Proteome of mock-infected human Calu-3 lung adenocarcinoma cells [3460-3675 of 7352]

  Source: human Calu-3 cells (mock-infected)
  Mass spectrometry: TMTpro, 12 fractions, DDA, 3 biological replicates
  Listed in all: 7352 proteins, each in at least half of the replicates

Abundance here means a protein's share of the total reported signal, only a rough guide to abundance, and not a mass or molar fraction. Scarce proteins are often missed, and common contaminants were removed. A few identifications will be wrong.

3460. Solute carrier family 41 member 3 (SLC41A3) [Q96GZ6] — 26 ppm
3461. Interferon-induced protein with tetratricopeptide repeats 3 (IFIT3) [O14879] — 26 ppm
3462. G patch domain-containing protein 8 (GPATCH8) [Q9UKJ3] — 26 ppm
3463. Syntaxin-6 (STX6) [O43752] — 26 ppm
3464. ADP-ribose pyrophosphatase, mitochondrial (NUDT9) [Q9BW91] — 26 ppm
3465. Serine/threonine-protein kinase MARK2 (MARK2) [Q7KZI7] — 26 ppm
3466. Chromodomain-helicase-DNA-binding protein 3 (CHD3) [Q12873] — 26 ppm
3467. Na(+)/H(+) exchange regulatory cofactor NHE-RF3 (PDZK1) [Q5T2W1] — 26 ppm
3468. Deoxynucleotidyltransferase terminal-interacting protein 1 (DNTTIP1) [Q9H147] — 26 ppm
3469. Transcription factor JunB (JUNB) [P17275] — 26 ppm
3470. UDP-N-acetylhexosamine pyrophosphorylase (UAP1) [Q16222] — 26 ppm
3471. Ubiquitin carboxyl-terminal hydrolase 36 (USP36) [Q9P275] — 26 ppm
3472. Phostensin (PPP1R18) [Q6NYC8] — 26 ppm
3473. Cell surface glycoprotein MUC18 (MCAM) [P43121] — 26 ppm
3474. Prefoldin subunit 1 (PFDN1) [O60925] — 26 ppm
3475. Mannose-1-phosphate guanylyltransferase regulatory subunit alpha (GMPPA) [Q96IJ6] — 26 ppm
3476. Protein jagunal homolog 1 (JAGN1) [Q8N5M9] — 26 ppm
3477. Prenylcysteine oxidase 1-like (PCYOX1L) [Q8NBM8] — 26 ppm
3478. Ubiquitin-protein ligase E3C (UBE3C) [Q15386] — 26 ppm
3479. RCC1-like G exchanging factor-like protein (RCC1L) [Q96I51] — 26 ppm
3480. RNA-binding protein 4 (RBM4) [Q9BWF3] — 26 ppm
3481. Chromatin assembly factor 1 subunit B (CHAF1B) [Q13112] — 26 ppm
3482. U3 small nucleolar ribonucleoprotein protein IMP3 (IMP3) [Q9NV31] — 26 ppm
3483. Phosphomevalonate kinase (PMVK) [Q15126] — 26 ppm
3484. STAM-binding protein (STAMBP) [O95630] — 26 ppm
3485. Armadillo repeat-containing protein 8 (ARMC8) [Q8IUR7] — 26 ppm
3486. Sorting nexin-8 (SNX8) [Q9Y5X2] — 26 ppm
3487. E3 ubiquitin-protein ligase CBL (CBL) [P22681] — 26 ppm
3488. Y-box-binding protein 3 (YBX3) [P16989] — 26 ppm
3489. Nurim (NRM) [Q8IXM6] — 26 ppm
3490. Spermatogenesis-associated protein 20 (SPATA20) [Q8TB22] — 26 ppm
3491. Origin recognition complex subunit 4 (ORC4) [O43929] — 26 ppm
3492. Twinfilin-2 (TWF2) [Q6IBS0] — 26 ppm
3493. Armadillo repeat-containing protein 6 (ARMC6) [Q6NXE6] — 26 ppm
3494. Mitochondrial amidoxime-reducing component 1 (MTARC1) [Q5VT66] — 26 ppm
3495. Laminin subunit beta-2 (LAMB2) [P55268] — 26 ppm
3496. Ubiquitin carboxyl-terminal hydrolase 8 (USP8) [P40818] — 26 ppm
3497. Arf-GAP with Rho-GAP domain, ANK repeat and PH domain-containing protein 1 (ARAP1) [Q96P48] — 26 ppm
3498. Ubiquitin carboxyl-terminal hydrolase 15 (USP15) [Q9Y4E8] — 26 ppm
3499. Germinal-center associated nuclear protein (MCM3AP) [O60318] — 26 ppm
3500. Protein FAM76B (FAM76B) [Q5HYJ3] — 26 ppm
3501. Exosome complex component RRP45 (EXOSC9) [Q06265] — 26 ppm
3502. GTPase KRas (KRAS) [P01116] — 26 ppm
3503. Transcription factor p65 (RELA) [Q04206] — 25 ppm
3504. Transmembrane emp24 domain-containing protein 1 (TMED1) [Q13445] — 25 ppm
3505. Prominin-1 (PROM1) [O43490] — 25 ppm
3506. Reticulon-1 (RTN1) [Q16799] — 25 ppm
3507. Myotrophin (MTPN) [P58546] — 25 ppm
3508. Ribosomal RNA-processing protein 8 (RRP8) [O43159] — 25 ppm
3509. General transcription factor IIH subunit 3 (GTF2H3) [Q13889] — 25 ppm
3510. Integrator complex subunit 5 (INTS5) [Q6P9B9] — 25 ppm
3511. Ragulator complex protein LAMTOR3 (LAMTOR3) [Q9UHA4] — 25 ppm
3512. Protein YIF1B (YIF1B) [Q5BJH7] — 25 ppm
3513. Protein sel-1 homolog 3 (SEL1L3) [Q68CR1] — 25 ppm
3514. Elongator complex protein 1 (ELP1) [O95163] — 25 ppm
3515. Cytochrome b-c1 complex subunit Rieske, mitochondrial (UQCRFS1) [P47985] — 25 ppm
3516. BUB3-interacting and GLEBS motif-containing protein ZNF207 (ZNF207) [O43670] — 25 ppm
3517. Mitogen-activated protein kinase kinase kinase 20 (MAP3K20) [Q9NYL2] — 25 ppm
3518. DNA methyltransferase 1-associated protein 1 (DMAP1) [Q9NPF5] — 25 ppm
3519. Phosphoribosyl pyrophosphate synthase-associated protein 2 (PRPSAP2) [O60256] — 25 ppm
3520. Small ribosomal subunit protein uS11m (MRPS11) [P82912] — 25 ppm
3521. Zinc finger Ran-binding domain-containing protein 2 (ZRANB2) [O95218] — 25 ppm
3522. DNA repair protein complementing XP-C cells (XPC) [Q01831] — 25 ppm
3523. Glycerol-3-phosphate dehydrogenase 1-like protein (GPD1L) [Q8N335] — 25 ppm
3524. Ubiquitin-associated domain-containing protein 2 (UBAC2) [Q8NBM4] — 25 ppm
3525. Receptor-type tyrosine-protein phosphatase eta (PTPRJ) [Q12913] — 25 ppm
3526. Rabankyrin-5 (ANKFY1) [Q9P2R3] — 25 ppm
3527. Angiotensin-converting enzyme 2 (ACE2) [Q9BYF1] — 25 ppm
3528. SH2 domain-containing protein 4A (SH2D4A) [Q9H788] — 25 ppm
3529. Uncharacterized protein C1orf198 (C1orf198) [Q9H425] — 25 ppm
3530. Small ribosomal subunit protein uS17m (MRPS17) [Q9Y2R5] — 25 ppm
3531. Large ribosomal subunit protein uL18m (MRPL18) [Q9H0U6] — 25 ppm
3532. Signal transducing adapter molecule 1 (STAM) [Q92783] — 25 ppm
3533. Peroxisomal membrane protein 4 (PXMP4) [Q9Y6I8] — 25 ppm
3534. BOS complex subunit NOMO2 (NOMO2) [Q5JPE7] — 25 ppm
3535. Mitochondrial ribosome-associated GTPase 2 (MTG2) [Q9H4K7] — 25 ppm
3536. Cyclin-dependent kinase 9 (CDK9) [P50750] — 25 ppm
3537. Protein 4.1 (EPB41) [P11171] — 25 ppm
3538. Intersectin-2 (ITSN2) [Q9NZM3] — 25 ppm
3539. Tubulointerstitial nephritis antigen-like (TINAGL1) [Q9GZM7] — 25 ppm
3540. Intersectin-1 (ITSN1) [Q15811] — 25 ppm
3541. Ubiquitin-conjugating enzyme E2 A (UBE2A) [P49459] — 25 ppm
3542. Ras-related protein Rab-4A (RAB4A) [P20338] — 25 ppm
3543. Transmembrane protein 181 (TMEM181) [Q9P2C4] — 25 ppm
3544. AP-1 complex subunit sigma-3 (AP1S3) [Q96PC3] — 25 ppm
3545. Vesicle transport through interaction with t-SNAREs homolog 1B (VTI1B) [Q9UEU0] — 25 ppm
3546. Calcium-regulated heat-stable protein 1 (CARHSP1) [Q9Y2V2] — 24 ppm
3547. WASH complex subunit 4 (WASHC4) [Q2M389] — 24 ppm
3548. Monocarboxylate transporter 2 (SLC16A7) [O60669] — 24 ppm
3549. Toll-interacting protein (TOLLIP) [Q9H0E2] — 24 ppm
3550. A-kinase anchor protein 17A (AKAP17A) [Q02040] — 24 ppm
3551. Tyrosine-protein kinase CSK (CSK) [P41240] — 24 ppm
3552. Ribonuclease P protein subunit p38 (RPP38) [P78345] — 24 ppm
3553. Cytosolic purine 5'-nucleotidase (NT5C2) [P49902] — 24 ppm
3554. Nuclear transcription factor Y subunit gamma (NFYC) [Q13952] — 24 ppm
3555. Tetratricopeptide repeat protein 27 (TTC27) [Q6P3X3] — 24 ppm
3556. Translation initiation factor eIF2B subunit epsilon (EIF2B5) [Q13144] — 24 ppm
3557. 1-phosphatidylinositol 4,5-bisphosphate phosphodiesterase gamma-1 (PLCG1) [P19174] — 24 ppm
3558. E3 ubiquitin-protein ligase Itchy homolog (ITCH) [Q96J02] — 24 ppm
3559. Epidermal growth factor receptor substrate 15-like 1 (EPS15L1) [Q9UBC2] — 24 ppm
3560. Platelet-activating factor acetylhydrolase IB subunit alpha2 (PAFAH1B2) [P68402] — 24 ppm
3561. Phosducin-like protein 3 (PDCL3) [Q9H2J4] — 24 ppm
3562. Zinc finger MYM-type protein 2 (ZMYM2) [Q9UBW7] — 24 ppm
3563. SR-related and CTD-associated factor 8 (SCAF8) [Q9UPN6] — 24 ppm
3564. FAD-dependent oxidoreductase domain-containing protein 2 (FOXRED2) [Q8IWF2] — 24 ppm
3565. Vacuolar protein sorting-associated protein 52 homolog (VPS52) [Q8N1B4] — 24 ppm
3566. Kinetochore-associated protein NSL1 homolog (NSL1) [Q96IY1] — 24 ppm
3567. Signal peptidase complex catalytic subunit SEC11C (SEC11C) [Q9BY50] — 24 ppm
3568. AP-1 complex subunit sigma-1A (AP1S1) [P61966] — 24 ppm
3569. CUB domain-containing protein 1 (CDCP1) [Q9H5V8] — 24 ppm
3570. BRO1 domain-containing protein BROX (BROX) [Q5VW32] — 24 ppm
3571. UDP-galactose translocator (SLC35A2) [P78381] — 24 ppm
3572. Exocyst complex component 1 (EXOC1) [Q9NV70] — 24 ppm
3573. Pre-mRNA-splicing factor SLU7 (SLU7) [O95391] — 24 ppm
3574. Pseudouridylate synthase TRUB1 (TRUB1) [Q8WWH5] — 24 ppm
3575. Guanine nucleotide-binding protein G(I)/G(S)/G(O) subunit gamma-5 (GNG5) [P63218] — 24 ppm
3576. Nucleolar and spindle-associated protein 1 (NUSAP1) [Q9BXS6] — 24 ppm
3577. Ras-related protein Rab-23 (RAB23) [Q9ULC3] — 24 ppm
3578. Pleckstrin homology domain-containing family A member 6 (PLEKHA6) [Q9Y2H5] — 24 ppm
3579. Nuclear factor NF-kappa-B p100 subunit (NFKB2) [Q00653] — 24 ppm
3580. Arf-GAP domain and FG repeat-containing protein 2 (AGFG2) [O95081] — 24 ppm
3581. SR-related and CTD-associated factor 4 (SCAF4) [O95104] — 24 ppm
3582. Cytochrome c oxidase subunit 7B, mitochondrial (COX7B) [P24311] — 24 ppm
3583. Calmodulin-regulated spectrin-associated protein 3 (CAMSAP3) [Q9P1Y5] — 24 ppm
3584. Ubiquilin-4 (UBQLN4) [Q9NRR5] — 24 ppm
3585. Store-operated calcium entry-associated regulatory factor (SARAF) [Q96BY9] — 24 ppm
3586. ARF GTPase-activating protein GIT1 (GIT1) [Q9Y2X7] — 24 ppm
3587. Protein FRG1 (FRG1) [Q14331] — 24 ppm
3588. tRNA (adenine(58)-N(1))-methyltransferase catalytic subunit TRMT61A (TRMT61A) [Q96FX7] — 24 ppm
3589. Trimethyllysine dioxygenase, mitochondrial (TMLHE) [Q9NVH6] — 24 ppm
3590. ATP synthase F(0) complex subunit j, mitochondrial (ATP5MJ) [P56378] — 24 ppm
3591. Pumilio homolog 1 (PUM1) [Q14671] — 23 ppm
3592. Ubiquitin-protein ligase E3A (UBE3A) [Q05086] — 23 ppm
3593. Solute carrier family 12 member 7 (SLC12A7) [Q9Y666] — 23 ppm
3594. DNA-directed RNA polymerase III subunit RPC2 (POLR3B) [Q9NW08] — 23 ppm
3595. Phosphomannomutase 2 (PMM2) [O15305] — 23 ppm
3596. Kinetochore protein Spc25 (SPC25) [Q9HBM1] — 23 ppm
3597. EH domain-containing protein 2 (EHD2) [Q9NZN4] — 23 ppm
3598. RNA demethylase ALKBH5 (ALKBH5) [Q6P6C2] — 23 ppm
3599. E3 ubiquitin-protein ligase HECTD1 (HECTD1) [Q9ULT8] — 23 ppm
3600. MICAL-like protein 2 (MICALL2) [Q8IY33] — 23 ppm
3601. Zinc finger C3HC-type protein 1 (ZC3HC1) [Q86WB0] — 23 ppm
3602. SHC SH2 domain-binding protein 1 (SHCBP1) [Q8NEM2] — 23 ppm
3603. Cell division cycle protein 20 homolog (CDC20) [Q12834] — 23 ppm
3604. rRNA methyltransferase 1, mitochondrial (MRM1) [Q6IN84] — 23 ppm
3605. Ras GTPase-activating-like protein IQGAP3 (IQGAP3) [Q86VI3] — 23 ppm
3606. 3-hydroxy-3-methylglutaryl-coenzyme A reductase (HMGCR) [P04035] — 23 ppm
3607. Integrator complex subunit 12 (INTS12) [Q96CB8] — 23 ppm
3608. Protein GOLM2 (GOLM2) [Q6P4E1] — 23 ppm
3609. Peptide deformylase, mitochondrial (PDF) [Q9HBH1] — 23 ppm
3610. Acetoacetyl-CoA synthetase (AACS) [Q86V21] — 23 ppm
3611. Macoilin (MACO1) [Q8N5G2] — 23 ppm
3612. Inactive N-acetylated-alpha-linked acidic dipeptidase-like protein 2 (NAALADL2) [Q58DX5] — 23 ppm
3613. DNA/RNA-binding protein KIN17 (KIN) [O60870] — 23 ppm
3614. Integrator complex subunit 4 (INTS4) [Q96HW7] — 23 ppm
3615. Calcium/calmodulin-dependent protein kinase type II subunit gamma (CAMK2G) [Q13555] — 23 ppm
3616. TELO2-interacting protein 1 homolog (TTI1) [O43156] — 23 ppm
3617. 40S small subunit processome assembly factor 1 (FSAF1) [Q8NDD1] — 23 ppm
3618. DNA replication complex GINS protein SLD5 (GINS4) [Q9BRT9] — 23 ppm
3619. EKC/KEOPS complex subunit TP53RK (TP53RK) [Q96S44] — 23 ppm
3620. Acyl-coenzyme A diphosphatase FITM2 (FITM2) [Q8N6M3] — 23 ppm
3621. Ras-responsive element-binding protein 1 (RREB1) [Q92766] — 23 ppm
3622. Translation initiation factor eIF2B subunit gamma (EIF2B3) [Q9NR50] — 23 ppm
3623. Histone deacetylase 3 (HDAC3) [O15379] — 23 ppm
3624. Conserved oligomeric Golgi complex subunit 5 (COG5) [Q9UP83] — 23 ppm
3625. Glucose-6-phosphate exchanger SLC37A4 (SLC37A4) [O43826] — 23 ppm
3626. ER membrane protein complex subunit 10 (EMC10) [Q5UCC4] — 23 ppm
3627. DNA fragmentation factor subunit alpha (DFFA) [O00273] — 23 ppm
3628. Acyl-CoA (8-3)-desaturase (FADS1) [O60427] — 23 ppm
3629. Lipase member H (LIPH) [Q8WWY8] — 23 ppm
3630. Transient receptor potential cation channel subfamily V member 4 (TRPV4) [Q9HBA0] — 23 ppm
3631. Mitochondrial import inner membrane translocase subunit Tim29 (TIMM29) [Q9BSF4] — 23 ppm
3632. Serine/threonine-protein kinase SMG1 (SMG1) [Q96Q15] — 23 ppm
3633. Rab11 family-interacting protein 5 (RAB11FIP5) [Q9BXF6] — 23 ppm
3634. Essential MCU regulator, mitochondrial (SMDT1) [Q9H4I9] — 23 ppm
3635. Mitogen-activated protein kinase 14 (MAPK14) [Q16539] — 23 ppm
3636. Prostaglandin reductase 3 (PTGR3) [Q8N4Q0] — 23 ppm
3637. Protein ENL (MLLT1) [Q03111] — 23 ppm
3638. Calcyphosin (CAPS) [Q13938] — 23 ppm
3639. Bis(5'-adenosyl)-triphosphatase ENPP4 (ENPP4) [Q9Y6X5] — 23 ppm
3640. Zinc finger protein 148 (ZNF148) [Q9UQR1] — 23 ppm
3641. Retinoic acid receptor RXR-beta (RXRB) [P28702] — 23 ppm
3642. Vesicle transport protein GOT1B (GOLT1B) [Q9Y3E0] — 23 ppm
3643. SPRY domain-containing protein 7 (SPRYD7) [Q5W111] — 23 ppm
3644. Serine/threonine-protein phosphatase 2A 56 kDa regulatory subunit alpha isoform (PPP2R5A) [Q15172] — 23 ppm
3645. Cyclin-Y-like protein 1 (CCNYL1) [Q8N7R7] — 23 ppm
3646. ELMO domain-containing protein 2 (ELMOD2) [Q8IZ81] — 23 ppm
3647. Breakpoint cluster region protein (BCR) [P11274] — 23 ppm
3648. Ribosome production factor 1 (RPF1) [Q9H9Y2] — 23 ppm
3649. Splicing factor C9orf78 (C9orf78) [Q9NZ63] — 23 ppm
3650. Transcription initiation factor IIE subunit beta (GTF2E2) [P29084] — 23 ppm
3651. Peptidyl-prolyl cis-trans isomerase FKBP10 (FKBP10) [Q96AY3] — 23 ppm
3652. Hydroxyacylglutathione hydrolase, mitochondrial (HAGH) [Q16775] — 23 ppm
3653. Tyrosine-protein phosphatase non-receptor type 6 (PTPN6) [P29350] — 23 ppm
3654. Sec1 family domain-containing protein 2 (SCFD2) [Q8WU76] — 23 ppm
3655. UPF0488 protein C8orf33 (C8orf33) [Q9H7E9] — 23 ppm
3656. Leucine-rich repeat-containing protein 41 (LRRC41) [Q15345] — 23 ppm
3657. Phosphofurin acidic cluster sorting protein 1 (PACS1) [Q6VY07] — 22 ppm
3658. Syntaxin-16 (STX16) [O14662] — 22 ppm
3659. Protein tweety homolog 3 (TTYH3) [Q9C0H2] — 22 ppm
3660. Interferon-induced GTP-binding protein Mx1 (MX1) [P20591] — 22 ppm
3661. Galactocerebrosidase (GALC) [P54803] — 22 ppm
3662. Acyl-CoA:lysophosphatidylglycerol acyltransferase 1 (LPGAT1) [Q92604] — 22 ppm
3663. Argininosuccinate lyase (ASL) [P04424] — 22 ppm
3664. Microsomal triglyceride transfer protein large subunit (MTTP) [P55157] — 22 ppm
3665. Glutamate dehydrogenase 2, mitochondrial (GLUD2) [P49448] — 22 ppm
3666. Adenylate kinase isoenzyme 1 (AK1) [P00568] — 22 ppm
3667. Large ribosomal subunit protein mL55 (MRPL55) [Q7Z7F7] — 22 ppm
3668. Importin-8 (IPO8) [O15397] — 22 ppm
3669. Proteasome subunit beta type-10 (PSMB10) [P40306] — 22 ppm
3670. Pre-mRNA cleavage complex 2 protein Pcf11 (PCF11) [O94913] — 22 ppm
3671. Serine/threonine-protein phosphatase 6 regulatory subunit 1 (PPP6R1) [Q9UPN7] — 22 ppm
3672. Spermatogenesis-defective protein 39 homolog (VIPAS39) [Q9H9C1] — 22 ppm
3673. Lariat debranching enzyme (DBR1) [Q9UK59] — 22 ppm
3674. Tyrosine-protein kinase receptor UFO (AXL) [P30530] — 22 ppm
3675. ATP synthase F(0) complex subunit a (MT-ATP6) [P00846] — 22 ppm